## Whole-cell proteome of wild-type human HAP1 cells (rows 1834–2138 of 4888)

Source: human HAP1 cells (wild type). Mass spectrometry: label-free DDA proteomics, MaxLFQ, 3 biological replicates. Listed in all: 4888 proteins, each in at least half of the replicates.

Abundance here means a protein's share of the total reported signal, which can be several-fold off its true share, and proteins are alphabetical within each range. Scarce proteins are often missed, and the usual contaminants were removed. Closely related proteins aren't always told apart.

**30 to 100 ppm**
* AAAS (Aladin) [Q9NRG9]
* AASS (Alpha-aminoadipic semialdehyde synthase, mitochondrial) [Q9UDR5]
* ABRACL (Costars family protein ABRACL) [Q9P1F3]
* ACAD9 (Complex I assembly factor ACAD9, mitochondrial) [Q9H845]
* ACOT9 (Acyl-coenzyme A thioesterase 9, mitochondrial) [Q9Y305]
* ACY1 (Aminoacylase-1) [Q03154]
* ADD2 (Beta-adducin) [P35612]
* ADD3 (Gamma-adducin) [Q9UEY8]
* AGPS (Alkyldihydroxyacetonephosphate synthase, peroxisomal) [O00116]
* AHDC1 (Transcription factor Gibbin) [Q5TGY3]
* AK3 (GTP:AMP phosphotransferase AK3, mitochondrial) [Q9UIJ7]
* AK6 (Adenylate kinase isoenzyme 6) [Q9Y3D8]
* AKT1 (RAC-alpha serine/threonine-protein kinase) [P31749]
* AMPD2 (AMP deaminase 2) [Q01433]
* ANKRD29 (Ankyrin repeat domain-containing protein 29) [Q8N6D5]
* AP1S2 (AP-1 complex subunit sigma-2) [P56377]
* AP2A1 (AP-2 complex subunit alpha-1) [O95782]
* AP3M1 (AP-3 complex subunit mu-1) [Q9Y2T2]
* AP3S1 (AP-3 complex subunit sigma-1) [Q92572]
* AQR (RNA helicase aquarius) [O60306]
* ARFGEF1 (Brefeldin A-inhibited guanine nucleotide-exchange protein 1) [Q9Y6D6]
* ARFIP1 (Arfaptin-1) [P53367]
* ARL2 (ADP-ribosylation factor-like protein 2) [P36404]
* ARL3 (ADP-ribosylation factor-like protein 3) [P36405]
* ARMC1 (Armadillo repeat-containing protein 1) [Q9NVT9]
* ASH2L (Set1/Ash2 histone methyltransferase complex subunit ASH2) [Q9UBL3]
* ASMTL (Probable bifunctional dTTP/UTP pyrophosphatase/methyltransferase protein) [O95671]
* ATAD3A (ATPase family AAA domain-containing protein 3A) [Q9NVI7]
* ATP5ME (ATP synthase F(0) complex subunit e, mitochondrial) [P56385]
* ATP5MG (ATP synthase F(0) complex subunit g, mitochondrial) [O75964]
* ATP6V1H (V-type proton ATPase subunit H) [Q9UI12]
* BCAS2 (Pre-mRNA-splicing factor SPF27) [O75934]
* BCAT2 (Branched-chain-amino-acid aminotransferase, mitochondrial) [O15382]
* BIRC6 (Dual E2 ubiquitin-conjugating enzyme/E3 ubiquitin-protein ligase BIRC6) [Q9NR09]
* BRCC3 (Lys-63-specific deubiquitinase BRCC36) [P46736]
* BROX (BRO1 domain-containing protein BROX) [Q5VW32]
* BUB1B (Mitotic checkpoint serine/threonine-protein kinase BUB1 beta) [O60566]
* CC2D1A (Coiled-coil and C2 domain-containing protein 1A) [Q6P1N0]
* CCDC12 (Coiled-coil domain-containing protein 12) [Q8WUD4]
* CCDC25 (Coiled-coil domain-containing protein 25) [Q86WR0]
* CCDC43 (Coiled-coil domain-containing protein 43) [Q96MW1]
* CCDC71L (Coiled-coil domain-containing protein 71L) [Q8N9Z2]
* CD2AP (CD2-associated protein) [Q9Y5K6]
* CD2BP2 (CD2 antigen cytoplasmic tail-binding protein 2) [O95400]
* CDK5 (Cyclin-dependent kinase 5) [Q00535]
* CDK5RAP3 (CDK5 regulatory subunit-associated protein 3) [Q96JB5]
* CDKN1B (Cyclin-dependent kinase inhibitor 1B) [P46527]
* CEP170 (Centrosomal protein of 170 kDa) [Q5SW79]
* CFAP20 (Cilia- and flagella-associated protein 20) [Q9Y6A4]
* CGGBP1 (CGG triplet repeat-binding protein 1) [Q9UFW8]
* CHAF1B (Chromatin assembly factor 1 subunit B) [Q13112]
* CHMP2A (Charged multivesicular body protein 2a) [O43633]
* CHMP5 (Charged multivesicular body protein 5) [Q9NZZ3]
* CIAO2B (Cytosolic iron-sulfur assembly component 2B) [Q9Y3D0]
* CISD1 (CDGSH iron-sulfur domain-containing protein 1) [Q9NZ45]
* CISD2 (CDGSH iron-sulfur domain-containing protein 2) [Q8N5K1]
* CKAP4 (Cytoskeleton-associated protein 4) [Q07065]
* CKAP5 (Cytoskeleton-associated protein 5) [Q14008]
* CLIP1 (CAP-Gly domain-containing linker protein 1) [P30622]
* CNOT3 (CCR4-NOT transcription complex subunit 3) [O75175]
* CNOT9 (CCR4-NOT transcription complex subunit 9) [Q92600]
* COPG2 (Coatomer subunit gamma-2) [Q9UBF2]
* COPS7B (COP9 signalosome complex subunit 7b) [Q9H9Q2]
* CPSF2 (Cleavage and polyadenylation specificity factor subunit 2) [Q9P2I0]
* CPVL (Probable serine carboxypeptidase CPVL) [Q9H3G5]
* CRYZ (Quinone oxidoreductase) [Q08257]
* CTSC (Dipeptidyl peptidase 1) [P53634]
* CUL1 (Cullin-1) [Q13616]
* CYC1 (Cytochrome c1, heme protein, mitochondrial) [P08574]
* DACH1 (Dachshund homolog 1) [Q9UI36]
* DAP3 (Small ribosomal subunit protein mS29) [P51398]
* DCP1A (mRNA-decapping enzyme 1A) [Q9NPI6]
* DCPS (m7GpppX diphosphatase) [Q96C86]
* DCTN3 (Dynactin subunit 3) [O75935]
* DDX24 (ATP-dependent RNA helicase DDX24) [Q9GZR7]
* DDX47 (Probable ATP-dependent RNA helicase DDX47) [Q9H0S4]
* DERA (Deoxyribose-phosphate aldolase) [Q9Y315]
* DHTKD1 (2-oxoadipate dehydrogenase complex component E1) [Q96HY7]
* DHX36 (ATP-dependent DNA/RNA helicase DHX36) [Q9H2U1]
* DNAJA3 (DnaJ homolog subfamily A member 3, mitochondrial) [Q96EY1]
* DNMT1 (DNA (cytosine-5)-methyltransferase 1) [P26358]
* DNPH1 (5-hydroxymethyl-dUMP N-hydrolase) [O43598]
* DNTTIP2 (Deoxynucleotidyltransferase terminal-interacting protein 2) [Q5QJE6]
* DPP7 (Dipeptidyl peptidase 2) [Q9UHL4]
* DYNC2H1 (Cytoplasmic dynein 2 heavy chain 1) [Q8NCM8]
* EDC3 (Enhancer of mRNA-decapping protein 3) [Q96F86]
* EFL1 (Elongation factor-like GTPase 1) [Q7Z2Z2]
* EHD4 (EH domain-containing protein 4) [Q9H223]
* ELP1 (Elongator complex protein 1) [O95163]
* ELP2 (Elongator complex protein 2) [Q6IA86]
* EML2 (Echinoderm microtubule-associated protein-like 2) [O95834]
* EML4 (Echinoderm microtubule-associated protein-like 4) [Q9HC35]
* ERI3 (ERI1 exoribonuclease 3) [O43414]
* EXOSC10 (Exosome complex component 10) [Q01780]
* EXOSC3 (Exosome complex component RRP40) [Q9NQT5]
* FANCD2 (Fanconi anemia group D2 protein) [Q9BXW9]
* FERMT2 (Fermitin family homolog 2) [Q96AC1]
* FKBP8 (Peptidyl-prolyl cis-trans isomerase FKBP8) [Q14318]
* FLAD1 (FAD synthase) [Q8NFF5]
* FLOT1 (Flotillin-1) [O75955]
* FLOT2 (Flotillin-2) [Q14254]
* FLYWCH2 (FLYWCH family member 2) [Q96CP2]
* FN3K (Fructosamine-3-kinase) [Q9H479]
* GABARAP (Gamma-aminobutyric acid receptor-associated protein) [O95166]
* GABARAPL2 (Gamma-aminobutyric acid receptor-associated protein-like 2) [P60520]
* GALK1 (Galactokinase) [P51570]
* GATAD2B (Transcriptional repressor p66-beta) [Q8WXI9]
* GBF1 (Golgi-specific brefeldin A-resistance guanine nucleotide exchange factor 1) [Q92538]
* GCLC (Glutamate--cysteine ligase catalytic subunit) [P48506]
* GET4 (Golgi to ER traffic protein 4 homolog) [Q7L5D6]
* GFUS (GDP-L-fucose synthase) [Q13630]
* GLS (Glutaminase kidney isoform, mitochondrial) [O94925]
* GMFB (Glia maturation factor beta) [P60983]
* GNL1 (Guanine nucleotide-binding protein-like 1) [P36915]
* GOLPH3 (Golgi phosphoprotein 3) [Q9H4A6]
* GPKOW (G-patch domain and KOW motifs-containing protein) [Q92917]
* GPN1 (GPN-loop GTPase 1) [Q9HCN4]
* GTF2A1 (Transcription initiation factor IIA subunit 1) [P52655]
* GTF3C4 (General transcription factor 3C polypeptide 4) [Q9UKN8]
* HDDC2 (5'-deoxynucleotidase HDDC2) [Q7Z4H3]
* HDGFL3 (Hepatoma-derived growth factor-related protein 3) [Q9Y3E1]
* HDHD5 (Haloacid dehalogenase-like hydrolase domain-containing 5) [Q9BXW7]
* HERC2P3 (Putative HERC2-like protein 3) [Q9BVR0]
* HEXB (Beta-hexosaminidase subunit beta) [P07686]
* HLA-A (HLA class I histocompatibility antigen, A alpha chain) [P04439]
* HMMR (Hyaluronan mediated motility receptor) [O75330]
* IGF2R (Cation-independent mannose-6-phosphate receptor) [P11717]
* IMMT (MICOS complex subunit MIC60) [Q16891]
* IQGAP2 (Ras GTPase-activating-like protein IQGAP2) [Q13576]
* IRF2BP2 (Interferon regulatory factor 2-binding protein 2) [Q7Z5L9]
* KIF2C (Kinesin-like protein KIF2C) [Q99661]
* KMT2C (Histone-lysine N-methyltransferase 2C) [Q8NEZ4]
* KNTC1 (Kinetochore-associated protein 1) [P50748]
* KRAS (GTPase KRas) [P01116]
* KYAT3 (Kynurenine--oxoglutarate transaminase 3) [Q6YP21]
* LARP7 (La-related protein 7) [Q4G0J3]
* LGALS3BP (Galectin-3-binding protein) [Q08380]
* LIAT1 (Protein LIAT1) [Q6ZQX7]
* LIN7C (Protein lin-7 homolog C) [Q9NUP9]
* LSM2 (U6 snRNA-associated Sm-like protein LSm2) [Q9Y333]
* LSM5 (U6 snRNA-associated Sm-like protein LSm5) [Q9Y4Y9]
* LYPLAL1 (Lysophospholipase-like protein 1) [Q5VWZ2]
* LZIC (Protein LZIC) [Q8WZA0]
* MAD1L1 (Mitotic spindle assembly checkpoint protein MAD1) [Q9Y6D9]
* MAPKAPK3 (MAP kinase-activated protein kinase 3) [Q16644]
* MBD3 (Methyl-CpG-binding domain protein 3) [O95983]
* MCRIP1 (Mapk-regulated corepressor-interacting protein 1) [C9JLW8]
* MCTS1 (Malignant T-cell-amplified sequence 1) [Q9ULC4]
* MED16 (Mediator of RNA polymerase II transcription subunit 16) [Q9Y2X0]
* METTL13 (eEF1A lysine and N-terminal methyltransferase) [Q8N6R0]
* MFAP1 (Microfibrillar-associated protein 1) [P55081]
* MOB4 (MOB-like protein phocein) [Q9Y3A3]
* MPRIP (Myosin phosphatase Rho-interacting protein) [Q6WCQ1]
* MRPS16 (Small ribosomal subunit protein bS16m) [Q9Y3D3]
* MRPS18B (Small ribosomal subunit protein mS40) [Q9Y676]
* MRPS27 (Small ribosomal subunit protein mS27) [Q92552]
* MRPS31 (Small ribosomal subunit protein mS31) [Q92665]
* MSI2 (RNA-binding protein Musashi homolog 2) [Q96DH6]
* MTCH2 (Mitochondrial carrier homolog 2) [Q9Y6C9]
* MVD (Diphosphomevalonate decarboxylase) [P53602]
* NAB2 (NGFI-A-binding protein 2) [Q15742]
* NAP1L5 (Nucleosome assembly protein 1-like 5) [Q96NT1]
* NCBP2 (Nuclear cap-binding protein subunit 2) [P52298]
* NDUFAF2 (NADH dehydrogenase [ubiquinone] 1 alpha subcomplex assembly factor 2) [Q8N183]
* NDUFS1 (NADH-ubiquinone oxidoreductase 75 kDa subunit, mitochondrial) [P28331]
* NDUFS6 (NADH dehydrogenase [ubiquinone] iron-sulfur protein 6, mitochondrial) [O75380]
* NELFCD (Negative elongation factor C/D) [Q8IXH7]
* NFU1 (NFU1 iron-sulfur cluster scaffold homolog, mitochondrial) [Q9UMS0]
* NIT2 (Omega-amidase NIT2) [Q9NQR4]
* NME2P1 (Putative nucleoside diphosphate kinase) [O60361]
* NNT (NAD(P) transhydrogenase, mitochondrial) [Q13423]
* NOC3L (Nucleolar complex protein 3 homolog) [Q8WTT2]
* NOL6 (Nucleolar protein 6) [Q9H6R4]
* NOP10 (H/ACA ribonucleoprotein complex subunit 3) [Q9NPE3]
* NRBP1 (Nuclear receptor-binding protein) [Q9UHY1]
* NT5DC1 (5'-nucleotidase domain-containing protein 1) [Q5TFE4]
* NUBP1 (Cytosolic Fe-S cluster assembly factor NUBP1) [P53384]
* NUDT10 (Diphosphoinositol polyphosphate phosphohydrolase 3-alpha) [Q8NFP7]
* NUDT12 (NAD-capped RNA hydrolase NUDT12) [Q9BQG2]
* NUP210 (Nuclear pore membrane glycoprotein 210) [Q8TEM1]
* NUP43 (Nucleoporin Nup43) [Q8NFH3]
* OCRL (Inositol polyphosphate 5-phosphatase OCRL) [Q01968]
* PAIP2 (Polyadenylate-binding protein-interacting protein 2) [Q9BPZ3]
* PAK1IP1 (p21-activated protein kinase-interacting protein 1) [Q9NWT1]
* PARVB (Beta-parvin) [Q9HBI1]
* PCID2 (PCI domain-containing protein 2) [Q5JVF3]
* PCLO (Protein piccolo) [Q9Y6V0]
* PDHX (Pyruvate dehydrogenase protein X component, mitochondrial) [O00330]
* PDXK (Pyridoxal kinase) [O00764]
* PEA15 (Astrocytic phosphoprotein PEA-15) [Q15121]
* PELO (Protein pelota homolog) [Q9BRX2]
* PGP (Glycerol-3-phosphate phosphatase) [A6NDG6]
* PHAX (Phosphorylated adapter RNA export protein) [Q9H814]
* PHC2 (Polyhomeotic-like protein 2) [Q8IXK0]
* PHIP (PH-interacting protein) [Q8WWQ0]
* PIN4 (Peptidyl-prolyl cis-trans isomerase NIMA-interacting 4) [Q9Y237]
* PLA2G4A (Cytosolic phospholipase A2) [P47712]
* PLEKHA5 (Pleckstrin homology domain-containing family A member 5) [Q9HAU0]
* PM20D2 (Xaa-Arg dipeptidase) [Q8IYS1]
* PMVK (Phosphomevalonate kinase) [Q15126]
* POLD3 (DNA polymerase delta subunit 3) [Q15054]
* POLDIP3 (Polymerase delta-interacting protein 3) [Q9BY77]
* POLR2D (DNA-directed RNA polymerase II subunit RPB4) [O15514]
* POLR2F (DNA-directed RNA polymerases I, II, and III subunit RPABC2) [P61218]
* POLR2K (DNA-directed RNA polymerases I, II, and III subunit RPABC4) [P53803]
* POU5F1 (POU domain, class 5, transcription factor 1) [Q01860]
* PPHLN1 (Periphilin-1) [Q8NEY8]
* PPM1F (Protein phosphatase 1F) [P49593]
* PPP1R8 (Nuclear inhibitor of protein phosphatase 1) [Q12972]
* PPP2R1B (Serine/threonine-protein phosphatase 2A 65 kDa regulatory subunit A beta isoform) [P30154]
* PPP4R2 (Serine/threonine-protein phosphatase 4 regulatory subunit 2) [Q9NY27]
* PRIM1 (DNA primase small subunit) [P49642]
* PRIM2 (DNA primase large subunit) [P49643]
* PRKRA (Interferon-inducible double-stranded RNA-dependent protein kinase activator A) [O75569]
* PRPF39 (Pre-mRNA-processing factor 39) [Q86UA1]
* PRRC1 (Protein PRRC1) [Q96M27]
* PRTFDC1 (Phosphoribosyltransferase domain-containing protein 1) [Q9NRG1]
* PSMF1 (Proteasome inhibitor PI31 subunit) [Q92530]
* PTK2 (Focal adhesion kinase 1) [Q05397]
* PTPN23 (Tyrosine-protein phosphatase non-receptor type 23) [Q9H3S7]
* PTRHD1 (Putative peptidyl-tRNA hydrolase PTRHD1) [Q6GMV3]
* PWP2 (Periodic tryptophan protein 2 homolog) [Q15269]
* PYCR2 (Pyrroline-5-carboxylate reductase 2) [Q96C36]
* RAB21 (Ras-related protein Rab-21) [Q9UL25]
* RABGGTB (Geranylgeranyl transferase type-2 subunit beta) [P53611]
* RBM42 (RNA-binding protein 42) [Q9BTD8]
* RBP1 (Retinol-binding protein 1) [P09455]
* RCL1 (RNA 3'-terminal phosphate cyclase-like protein) [Q9Y2P8]
* RNF114 (E3 ubiquitin-protein ligase RNF114) [Q9Y508]
* RNF2 (E3 ubiquitin-protein ligase RING2) [Q99496]
* ROCK2 (Rho-associated protein kinase 2) [O75116]
* RPL22L1 (Ribosomal protein eL22-like) [Q6P5R6]
* RPL26L1 (Ribosomal protein uL24-like) [Q9UNX3]
* RRAGC (Ras-related GTP-binding protein C) [Q9HB90]
* RRP9 (U3 small nucleolar RNA-interacting protein 2) [O43818]
* RUFY1 (RUN and FYVE domain-containing protein 1) [Q96T51]
* RWDD1 (RWD domain-containing protein 1) [Q9H446]
* SAFB2 (Scaffold attachment factor B2) [Q14151]
* SCAF4 (SR-related and CTD-associated factor 4) [O95104]
* SCAMP3 (Secretory carrier-associated membrane protein 3) [O14828]
* SEC16A (Protein transport protein Sec16A) [O15027]
* SEC22B (Vesicle-trafficking protein SEC22b) [O75396]
* SEC23IP (SEC23-interacting protein) [Q9Y6Y8]
* SEC24B (Protein transport protein Sec24B) [O95487]
* SHMT1 (Serine hydroxymethyltransferase, cytosolic) [P34896]
* SHTN1 (Shootin-1) [A0MZ66]
* SKIC2 (Superkiller complex protein 2) [Q15477]
* SLC16A3 (Monocarboxylate transporter 4) [O15427]
* SMAD2 (Mothers against decapentaplegic homolog 2) [Q15796]
* SMARCB1 (SWI/SNF-related matrix-associated actin-dependent regulator of chromatin subfamily B member 1) [Q12824]
* SMC1A (Structural maintenance of chromosomes protein 1A) [Q14683]
* SNAP29 (Synaptosomal-associated protein 29) [O95721]
* SNTB2 (Beta-2-syntrophin) [Q13425]
* SNW1 (SNW domain-containing protein 1) [Q13573]
* SNX27 (Sorting nexin-27) [Q96L92]
* SPAG5 (Sperm-associated antigen 5) [Q96R06]
* SPCS3 (Signal peptidase complex subunit 3) [P61009]
* SS18 (Protein SSXT) [Q15532]
* STAM (Signal transducing adapter molecule 1) [Q92783]
* STUB1 (E3 ubiquitin-protein ligase CHIP) [Q9UNE7]
* STX7 (Syntaxin-7) [O15400]
* STXBP1 (Syntaxin-binding protein 1) [P61764]
* SUPT6H (Transcription elongation factor SPT6) [Q7KZ85]
* SURF6 (Surfeit locus protein 6) [O75683]
* SZRD1 (SUZ RNA-binding domain-containing) [Q7Z422]
* TCF25 (Ribosome quality control complex subunit TCF25) [Q9BQ70]
* THOC3 (THO complex subunit 3) [Q96J01]
* THUMPD1 (THUMP domain-containing protein 1) [Q9NXG2]
* TIMM9 (Mitochondrial import inner membrane translocase subunit Tim9) [Q9Y5J7]
* TLE3 (Transducin-like enhancer protein 3) [Q04726]
* TMEM263 (Transmembrane protein 263) [Q8WUH6]
* TNS3 (Tensin-3) [Q68CZ2]
* TRIM24 (Transcription intermediary factor 1-alpha) [O15164]
* TRIP6 (Thyroid receptor-interacting protein 6) [Q15654]
* TUBGCP2 (Gamma-tubulin complex component 2) [Q9BSJ2]
* TUBGCP3 (Gamma-tubulin complex component 3) [Q96CW5]
* TWF1 (Twinfilin-1) [Q12792]
* TXLNG (Gamma-taxilin) [Q9NUQ3]
* TXNDC9 (Thioredoxin domain-containing protein 9) [O14530]
* TXNL4A (Thioredoxin-like protein 4A) [P83876]
* UBE3A (Ubiquitin-protein ligase E3A) [Q05086]
* UBR5 (E3 ubiquitin-protein ligase UBR5) [O95071]
* UGGT1 (UDP-glucose:glycoprotein glucosyltransferase 1) [Q9NYU2]
* UNC45A (Protein unc-45 homolog A) [Q9H3U1]
* USP24 (Ubiquitin carboxyl-terminal hydrolase 24) [Q9UPU5]
* UTP14A (U3 small nucleolar RNA-associated protein 14 homolog A) [Q9BVJ6]
* VAPB (Vesicle-associated membrane protein-associated protein B/C) [O95292]
* VDAC3 (Non-selective voltage-gated ion channel VDAC3) [Q9Y277]
* VPS33A (Vacuolar protein sorting-associated protein 33A) [Q96AX1]
* WDR45B (WD repeat domain phosphoinositide-interacting protein 3) [Q5MNZ6]
* WDR5 (WD repeat-containing protein 5) [P61964]
* XAB2 (Pre-mRNA-splicing factor SYF1) [Q9HCS7]
* XPNPEP1 (Xaa-Pro aminopeptidase 1) [Q9NQW7]
* XPO4 (Exportin-4) [Q9C0E2]
* XRCC1 (DNA repair protein XRCC1) [P18887]
* YAP1 (Transcriptional coactivator YAP1) [P46937]
* YES1 (Tyrosine-protein kinase Yes) [P07947]
* YTHDC1 (YTH domain-containing protein 1) [Q96MU7]
* ZFAND5 (AN1-type zinc finger protein 5) [O76080]
* ZFAND6 (AN1-type zinc finger protein 6) [Q6FIF0]
* ZFR (Zinc finger RNA-binding protein) [Q96KR1]
* ZNF428 (Zinc finger protein 428) [Q96B54]
* ZNF451 (E3 SUMO-protein ligase ZNF451) [Q9Y4E5]
* ZNF598 (E3 ubiquitin-protein ligase ZNF598) [Q86UK7]
* ZW10 (Centromere/kinetochore protein zw10 homolog) [O43264]